## Culture supernatant of human U937 cells after 3 h of necroptotic stimulation versus untreated cells

U937 human myeloid cells were treated with TNF, a Smac mimetic and the pan-caspase inhibitor IDN-6556 to induce necroptosis, a lytic, caspase-independent form of programmed cell death executed by MLKL. Cell-free supernatants were compared with those of untreated cultures.

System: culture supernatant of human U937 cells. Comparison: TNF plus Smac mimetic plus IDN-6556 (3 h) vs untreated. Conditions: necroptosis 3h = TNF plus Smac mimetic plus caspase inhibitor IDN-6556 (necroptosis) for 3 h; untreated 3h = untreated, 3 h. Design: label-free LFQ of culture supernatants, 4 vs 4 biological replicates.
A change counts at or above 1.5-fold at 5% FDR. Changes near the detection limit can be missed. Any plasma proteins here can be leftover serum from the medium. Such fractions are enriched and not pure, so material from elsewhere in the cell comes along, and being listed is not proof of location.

Of 1992 proteins tested, 113 were higher and 100 lower in “necroptosis 3h” than in “untreated 3h”.

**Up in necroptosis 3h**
gene_name	description	fold
SORL1	Sortilin-related receptor	39-fold
TFRC	Transferrin receptor protein 1	20-fold
IGF2R	Cation-independent mannose-6-phosphate receptor	16-fold
ACTB	Actin, cytoplasmic 1	8.1-fold
MAN2B1	Lysosomal alpha-mannosidase	7.8-fold
HEXA	Beta-hexosaminidase subunit alpha	6.4-fold
CD93	Complement component C1q receptor	6.3-fold
CD33	Myeloid cell surface antigen CD33	6.1-fold
MRC2	C-type mannose receptor 2	6-fold
GLB1	Beta-galactosidase	5.9-fold
CTSA	Lysosomal protective protein	4.5-fold
SRSF11	Serine/arginine-rich splicing factor 11	4.4-fold
GNS	N-acetylglucosamine-6-sulfatase	4.2-fold
LAIR1	Leukocyte-associated immunoglobulin-like receptor 1	4-fold
PPT1	Palmitoyl-protein thioesterase 1	3.7-fold
ADAR	Double-stranded RNA-specific adenosine deaminase	3.6-fold
TOP2B	DNA topoisomerase 2-beta	3.6-fold
LSM4	U6 snRNA-associated Sm-like protein LSm4	3.5-fold
HEXB	Beta-hexosaminidase subunit beta	3.5-fold
COMMD9	COMM domain-containing protein 9	3.4-fold
XRN2	5'-3' exoribonuclease 2	3.4-fold
GAA	Lysosomal alpha-glucosidase	3.3-fold
DAG1	Dystroglycan 1	3.3-fold
ILF2	Interleukin enhancer-binding factor 2	3.2-fold
GLA	Alpha-galactosidase A	3.2-fold
CTSC	Dipeptidyl peptidase 1	3.2-fold
PRCP	Lysosomal Pro-X carboxypeptidase	3.2-fold
USP39	Ubiquitin carboxyl-terminal hydrolase 39	3-fold
CTSD	Cathepsin D	2.9-fold
AHNAK	Neuroblast differentiation-associated protein AHNAK	2.9-fold
RTRAF	RNA transcription, translation and transport factor protein	2.9-fold
PAF1	RNA polymerase II-associated factor 1 homolog	2.9-fold
RBM39	RNA-binding protein 39	2.9-fold
MATR3	Matrin-3	2.8-fold
CD44	CD44 antigen	2.8-fold
DNASE2	Deoxyribonuclease-2-alpha	2.8-fold
HNRNPH1	Heterogeneous nuclear ribonucleoprotein H	2.8-fold
SNRPD1	Small nuclear ribonucleoprotein Sm D1	2.7-fold
DDX5	Probable ATP-dependent RNA helicase DDX5	2.7-fold
SSRP1	FACT complex subunit SSRP1	2.7-fold
SIRPA	Tyrosine-protein phosphatase non-receptor type substrate 1	2.7-fold
ALYREF	THO complex subunit 4	2.6-fold
BTF3	Transcription factor BTF3	2.6-fold
TNPO1	Transportin-1	2.6-fold
SNRNP40	U5 small nuclear ribonucleoprotein 40 kDa protein	2.5-fold
COPB1	Coatomer subunit beta	2.5-fold
CELF2	CUGBP Elav-like family member 2	2.5-fold
IPO7	Importin-7	2.5-fold
EIF3F	Eukaryotic translation initiation factor 3 subunit F	2.4-fold
SNRNP200	U5 small nuclear ribonucleoprotein 200 kDa helicase	2.4-fold
LYAR	Cell growth-regulating nucleolar protein	2.4-fold
SNRPF	Small nuclear ribonucleoprotein F	2.4-fold
GORASP2	Golgi reassembly-stacking protein 2	2.4-fold
GTF2I	General transcription factor II-I	2.3-fold
ZNF207	BUB3-interacting and GLEBS motif-containing protein ZNF207	2.3-fold
PRPF8	Pre-mRNA-processing-splicing factor 8	2.3-fold
MTA2	Metastasis-associated protein MTA2	2.3-fold
SMU1	WD40 repeat-containing protein SMU1	2.3-fold
CCAR2	Cell cycle and apoptosis regulator protein 2	2.3-fold
PRPF19	Pre-mRNA-processing factor 19	2.3-fold
CDC5L	Cell division cycle 5-like protein	2.2-fold
ASAH1	Acid ceramidase	2.2-fold
TMPO	Lamina-associated polypeptide 2, isoform alpha	2.2-fold
WDR5	WD repeat-containing protein 5	2.2-fold
HNRNPDL	Heterogeneous nuclear ribonucleoprotein D-like	2.2-fold
CHD4	Chromodomain-helicase-DNA-binding protein 4	2.2-fold
RBM14	RNA-binding protein 14	2.1-fold
IRF2BP2	Interferon regulatory factor 2-binding protein 2	2.1-fold
DHX9	ATP-dependent RNA helicase A	2.1-fold
SF3B6	Splicing factor 3B subunit 6	2.1-fold
HNRNPM	Heterogeneous nuclear ribonucleoprotein M	2.1-fold
NONO	Non-POU domain-containing octamer-binding protein	2-fold
EFTUD2	116 kDa U5 small nuclear ribonucleoprotein component	2-fold
IFI16	Gamma-interferon-inducible protein 16	2-fold
PRKDC	DNA-dependent protein kinase catalytic subunit	2-fold
DHX15	ATP-dependent RNA helicase DHX15	2-fold
KHSRP	Far upstream element-binding protein 2	2-fold
ATP1A1	Sodium/potassium-transporting ATPase subunit alpha-1	1.9-fold
RAB2A/RAB2B	Ras-related protein Rab-2A	1.9-fold
COPG1	Coatomer subunit gamma-1	1.9-fold
CPSF3	Cleavage and polyadenylation specificity factor subunit 3	1.9-fold
PCBP2	Poly(rC)-binding protein 2	1.8-fold
DDX17	Probable ATP-dependent RNA helicase DDX17	1.8-fold
HDAC2	Histone deacetylase 2	1.8-fold
SRSF2	Serine/arginine-rich splicing factor 2	1.8-fold
SNRPA1	U2 small nuclear ribonucleoprotein A'	1.8-fold
PUF60	Poly(U)-binding-splicing factor PUF60	1.8-fold
SUPT16H	FACT complex subunit SPT16	1.8-fold
HNRNPA3	Heterogeneous nuclear ribonucleoprotein A3	1.8-fold
PARP1	Poly [ADP-ribose] polymerase 1	1.8-fold
FEN1	Flap endonuclease 1	1.8-fold
HNRNPF	Heterogeneous nuclear ribonucleoprotein F	1.8-fold
U2AF2	Splicing factor U2AF 65 kDa subunit	1.8-fold
PTBP1	Polypyrimidine tract-binding protein 1	1.7-fold
POLR2A	DNA-directed RNA polymerase II subunit RPB1	1.7-fold
HNRNPR	Heterogeneous nuclear ribonucleoprotein R	1.7-fold
GTF2F1	General transcription factor IIF subunit 1	1.7-fold
FUS	RNA-binding protein FUS	1.7-fold
ELAVL1	ELAV-like protein 1	1.7-fold
SRSF7	Serine/arginine-rich splicing factor 7	1.7-fold
IPO5	Importin-5	1.7-fold
HNRNPUL2	Heterogeneous nuclear ribonucleoprotein U-like protein 2	1.7-fold
MYL12B/MYL12A/MYL9	Myosin regulatory light chain 12B	1.7-fold
ILF3	Interleukin enhancer-binding factor 3	1.7-fold
MNDA	Myeloid cell nuclear differentiation antigen	1.7-fold
HNRNPK	Heterogeneous nuclear ribonucleoprotein K	1.7-fold
DYNLL1	Dynein light chain 1, cytoplasmic	1.6-fold
RUVBL1	RuvB-like 1	1.6-fold
XPO7	Exportin-7	1.6-fold
TRIM28	Transcription intermediary factor 1-beta	1.6-fold
MCM4	DNA replication licensing factor MCM4	1.5-fold

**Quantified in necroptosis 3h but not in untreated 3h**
gene	protein	replicates_detected
UBE2D3/UBE2D2	Ubiquitin-conjugating enzyme E2 D3	4/4
SLC39A14	Metal cation symporter ZIP14	4/4

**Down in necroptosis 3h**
gene_name	protein_name	fold
MT2A/MT1G/MT1M	Metallothionein-2	6.2-fold
ANXA5	Annexin A5	6.1-fold
SERF2	Small EDRK-rich factor 2	5.3-fold
RPS15	Small ribosomal subunit protein uS19	5-fold
ACYP2	Acylphosphatase-2	4.4-fold
GATD3	Glutamine amidotransferase-like class 1 domain-containing protein 3, mitochondrial	4.3-fold
TMA7	Translation machinery-associated protein 7	4.2-fold
PTMA	Prothymosin alpha	4.2-fold
PPP1R2/PPP1R2B	Protein phosphatase inhibitor 2	4.1-fold
HMGN2	Non-histone chromosomal protein HMG-17	3.8-fold
ITM2B	Integral membrane protein 2B	3.8-fold
UBL5	Ubiquitin-like protein 5	3.7-fold
B2M	Beta-2-microglobulin	3.7-fold
CLSTN1	Calsyntenin-1	3.7-fold
IGFBP7	Insulin-like growth factor-binding protein 7	3.6-fold
SNX3	Sorting nexin-3	3.5-fold
NUDT15	Nucleotide triphosphate diphosphatase NUDT15	3.4-fold
SNX12	Sorting nexin-12	3.3-fold
COPS7B	COP9 signalosome complex subunit 7b	3.2-fold
H2BC12/H2BC4/H2BC12L	Histone H2B type 1-K	3.2-fold
RPL35	Large ribosomal subunit protein uL29	3.1-fold
TBCA	Tubulin-specific chaperone A	3-fold
SHMT2	Serine hydroxymethyltransferase, mitochondrial	3-fold
RPL26	Large ribosomal subunit protein uL24	3-fold
ANXA1	Annexin A1	3-fold
CLTA	Clathrin light chain A	3-fold
RPL29	Large ribosomal subunit protein eL29	2.9-fold
IDI1	Isopentenyl-diphosphate Delta-isomerase 1	2.9-fold
GRPEL1	GrpE protein homolog 1, mitochondrial	2.8-fold
PSMA2	Proteasome subunit alpha type-2	2.8-fold
SSBP1	Single-stranded DNA-binding protein, mitochondrial	2.8-fold
S100A11	Protein S100-A11	2.8-fold
NUDT1	Oxidized purine nucleoside triphosphate hydrolase	2.7-fold
RPL19	Large ribosomal subunit protein eL19	2.7-fold
HADHB	Trifunctional enzyme subunit beta, mitochondrial	2.7-fold
H3-3A	Histone H3.3	2.7-fold
DCXR	L-xylulose reductase	2.7-fold
H1-5	Histone H1.5	2.6-fold
H4C1	Histone H4	2.6-fold
AZU1	Azurocidin	2.6-fold
ARPC3	Actin-related protein 2/3 complex subunit 3	2.5-fold
HADH	Hydroxyacyl-coenzyme A dehydrogenase, mitochondrial	2.5-fold
APP	Amyloid-beta precursor protein	2.4-fold
EFHD2	EF-hand domain-containing protein D2	2.4-fold
HSPE1	10 kDa heat shock protein, mitochondrial	2.3-fold
SRGN	Serglycin	2.3-fold
SERPINB1	Leukocyte elastase inhibitor	2.3-fold
QSOX1	Sulfhydryl oxidase 1	2.3-fold
RPS23	Small ribosomal subunit protein uS12	2.3-fold
H1-3	Histone H1.3	2.3-fold
EIF2B5	Translation initiation factor eIF2B subunit epsilon	2.3-fold
UAP1	UDP-N-acetylhexosamine pyrophosphorylase	2.2-fold
RENBP	N-acylglucosamine 2-epimerase	2.2-fold
IARS2	Isoleucine--tRNA ligase, mitochondrial	2.2-fold
SUMO2	Small ubiquitin-related modifier 2	2.2-fold
RPL35A	Large ribosomal subunit protein eL33	2.2-fold
ASL	Argininosuccinate lyase	2.2-fold
VBP1	Prefoldin subunit 3	2.1-fold
RPL28	Large ribosomal subunit protein eL28	2.1-fold
TPSAB1/TPSB2	Tryptase alpha/beta-1	2.1-fold
PSMB5	Proteasome subunit beta type-5	2.1-fold
S100A6	Protein S100-A6	2.1-fold
GLUD1	Glutamate dehydrogenase 1, mitochondrial	2.1-fold
DLD	Dihydrolipoyl dehydrogenase, mitochondrial	2-fold
TNPO3	Transportin-3	2-fold
CASP3	Caspase-3	2-fold
COTL1	Coactosin-like protein	2-fold
RPL8	Large ribosomal subunit protein uL2	2-fold
WDR77	Methylosome protein WDR77	2-fold
EIF1AX/EIF1AY	Eukaryotic translation initiation factor 1A, X-chromosomal	2-fold
QDPR	Dihydropteridine reductase	1.9-fold
LACTB2	Endoribonuclease LACTB2	1.9-fold
RPL6	Large ribosomal subunit protein eL6	1.9-fold
CMPK1	UMP-CMP kinase	1.9-fold
GMPR2	GMP reductase 2	1.9-fold
RPL18A	Large ribosomal subunit protein eL20	1.9-fold
NAPRT	Nicotinate phosphoribosyltransferase	1.9-fold
FH	Fumarate hydratase, mitochondrial	1.9-fold
UBE2L3	Ubiquitin-conjugating enzyme E2 L3	1.9-fold
YWHAB	14-3-3 protein beta/alpha	1.8-fold
MRI1	Methylthioribose-1-phosphate isomerase	1.8-fold
SMS	Spermine synthase	1.8-fold
NME1	Nucleoside diphosphate kinase A	1.8-fold
FKBP4	Peptidyl-prolyl cis-trans isomerase FKBP4	1.8-fold
RPL21	Large ribosomal subunit protein eL21	1.8-fold
TMSB4X	Thymosin beta-4	1.7-fold
RPL31	Large ribosomal subunit protein eL31	1.7-fold
PFDN2	Prefoldin subunit 2	1.7-fold
GLOD4	Glyoxalase domain-containing protein 4	1.7-fold
ALDH16A1	Aldehyde dehydrogenase family 16 member A1	1.7-fold
CCDC124	Coiled-coil domain-containing protein 124	1.7-fold
HSPD1	60 kDa heat shock protein, mitochondrial	1.6-fold
CHORDC1	Cysteine and histidine-rich domain-containing protein 1	1.6-fold
ALDOA	Fructose-bisphosphate aldolase A	1.6-fold
YWHAH	14-3-3 protein eta	1.6-fold
CDC37	Hsp90 co-chaperone Cdc37	1.6-fold
ARHGDIB	Rho GDP-dissociation inhibitor 2	1.6-fold
RPS11	Small ribosomal subunit protein uS17	1.6-fold
GSTO1	Glutathione S-transferase omega-1	1.5-fold
STMN1	Stathmin	1.5-fold

Two groups stand out among the proteins that rise. One is lysosomal hydrolases such as beta-hexosaminidases, beta-galactosidase, cathepsins A, C and D, GAA and PPT1, consistent with lysosomal exocytosis. The other is the ectodomains of membrane receptors such as SORL1, TFRC, IGF2R, CD33 and MRC2. Histones, ribosomal proteins and several small cytosolic proteins are lower, and part of this shift also appears at 7 hours in the TNF and apoptosis cultures, where cells are dying too.